## NADH dehydrogenase [ubiquinone] iron-sulfur protein 3, mitochondrial (Ndufs3), Rattus norvegicus [D3ZG43]

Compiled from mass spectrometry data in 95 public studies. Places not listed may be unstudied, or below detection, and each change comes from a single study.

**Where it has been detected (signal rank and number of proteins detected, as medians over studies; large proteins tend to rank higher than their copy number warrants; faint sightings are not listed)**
• left ventricle — #95 of 5400 (1 study)
• atrial cardiomyocytes — #130 of 4400 (1 study)
• right ventricle — #150 of 5300 (1 study)
• cerebellum molecular layer — #160 of 5100 (1 study)
• cerebellar white matter — #150 of 4900 (1 study)
• heart left ventricle — #130 of 3000 (6 studies, 98 to 150)
• heart — #150 of 3200 (10 studies, middle half 130 to 150)
• left atrium — #200 of 5600 (1 study)
• cerebral cortex — #180 of 3900 (1 study)
• medial prefrontal cortex — #190 of 4500 (1 study)
• right atrium — #230 of 5700 (1 study)
• kidney tubules — #260 of 5900 (1 study)
• kidney — #280 of 6200 (4 studies, 230 to 300)
• glomerulus — #310 of 6200 (1 study)
• cochlea — #200 of 2000 (1 study)
• visual cortex — #200 of 1900 (1 study)
• plantaris muscle — #160 of 1100 (1 study)
• nucleus accumbens — #360 of 5900 (2 studies, 240 to 480)
• skeletal muscle — #300 of 3400 (1 study)
• tibialis anterior muscle — #140 of 640 (1 study)
• hippocampus — #390 of 4200 (10 studies, middle half 320 to 440)
• trigeminal ganglion — #420 of 4800 (1 study)
• brain — #360 of 3300 (5 studies, 260 to 560)
• spinal dorsal horn — #270 of 1700 (1 study)
• frontal cortex — #510 of 5800 (2 studies, 320 to 700)
• spinal cord — #560 of 6700 (2 studies, 140 to 970)
• neocortex — #420 of 3300 (1 study)
• INS-1E cells — #620 of 6300 (2 studies, 520 to 720)
• cardiomyocytes — #490 of 4000 (3 studies, 480 to 910)
• submandibular gland — #540 of 4700 (1 study)
• R28 cells — #530 of 4200 (1 study)
• prostate — #610 of 3900 (1 study)
• cardiomyocyte-neuron co-culture — #490 of 2500 (1 study)
• medial amygdala — #680 of 4500 (1 study)
• neurointermediate lobe of pituitary — #880 of 7400 (2 studies, 760 to 1000)
• liver — #620 of 3600 (8 studies, middle half 580 to 660)
• cortical neurons — #600 of 3300 (2 studies, 500 to 690)
• primitive heart tube — #1000 of 7100 (1 study)
• lung — #1100 of 7600 (2 studies, 760 to 1400)
• primary hepatocytes — #580 of 2200 (1 study)
• testis — #890 of 4400 (2 studies, 660 to 1100)
• cultured neuronal cells — #1200 of 6300 (1 study)
• Sertoli cells — #1000 of 4400 (1 study)
• biotube graft — #620 of 1600 (1 study)
• oligodendrocyte precursor cells — #940 of 3400 (1 study)
• bone marrow mesenchymal stromal cells — #1400 of 7300 (1 study)
• ovary — #820 of 2400 (1 study)
• cardiac fibroblasts — #890 of 2800 (1 study)
• ependymal cells — #570 of 1100 (1 study)
• colon — #720 of 1800 (1 study)
• heart primordium — #1500 of 7200 (1 study)
• INS-1 cells — #1300 of 5000 (1 study)
• RCS cells — #1100 of 3400 (1 study)
• astrocytes — #1200 of 3700 (1 study)
• spermatids — #1500 of 4200 (1 study)
• spermatocytes — #1600 of 4300 (1 study)
• blood — #890 of 1400 (1 study)
• PC12 cells — #1800 of 3600 (1 study)
• thymus — #2000 of 3800 (1 study)
• NR8383 cells — #2500 of 6000 (1 study)

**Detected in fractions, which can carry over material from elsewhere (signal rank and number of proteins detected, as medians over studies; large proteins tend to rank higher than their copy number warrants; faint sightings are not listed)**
• INS-1E cells, nucleus — #150 of 9300 (1 study)
• right ventricle, mitochondria — #95 of 2500 (1 study)
• kidney, mitochondria — #65 of 810 (1 study)
• hippocampus, synaptosomes — #110 of 2100 (1 study)
• heart, mitochondria — #90 of 790 (1 study)
• liver, microsomes — #280 of 5400 (1 study)
• frontal cortex, synaptosomes — #410 of 6700 (1 study)
• INS-1E cells, membranes — #540 of 9300 (1 study)
• striatum, membranes — #290 of 2400 (1 study)
• L6 myoblasts, membranes — #510 of 6200 (1 study)
• hippocampus, synaptoneurosomes — #540 of 3800 (1 study)

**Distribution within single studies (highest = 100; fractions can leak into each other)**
• left ventricle 100, right ventricle 66, left atrium 31, right atrium 23
• kidney 100, skeletal muscle 64, testis 13, lung 10
• brain 100, kidney 98, liver 51, testis 41
• tumor cell spheroids 100, microvascular fragment spheroids 61, angiotumoroids 27
• fractions of INS-1E cells: nucleus 100, membranes 16, whole 11

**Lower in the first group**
• angiotumoroid (tumor cells plus microvascular fragments) vs tumor cell spheroid — angiotumoroids of primary rat breast tumor cells co-cultured with adipose-derived microvascular fragments in low-attachment culture vs spheroids of primary rat breast tumor cells grown in low-attachment culture — 3.6× (n=4)
• angiotumoroid (tumor cells plus microvascular fragments) vs microvascular fragment spheroid — angiotumoroids of primary rat breast tumor cells co-cultured with adipose-derived microvascular fragments in low-attachment culture vs spheroids of rat adipose-derived microvascular fragments grown in low-attachment culture — 2.1× (n=4)

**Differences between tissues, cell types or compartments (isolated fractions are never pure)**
• brain vs liver — Rattus norvegicus — 2× higher (n=3)
• cardiac fibroblasts vs cardiomyocytes — Rattus norvegicus — 2.6× lower (n=3)
• nucleus vs total lysate — Rattus norvegicus INS-1E cells — 8.7× higher (n=3)
• kidney vs liver — Rattus norvegicus — 1.9× higher (n=3)
• left atrium vs left ventricle — heart tissue of rats — 3.3× lower (n=3)
• lung vs kidney — Rattus norvegicus — 11× lower (n=4)
• right atrium vs right ventricle — heart tissue of rats — 2.4× lower (n=3)
• testis vs kidney — Rattus norvegicus — 7.2× lower (n=4)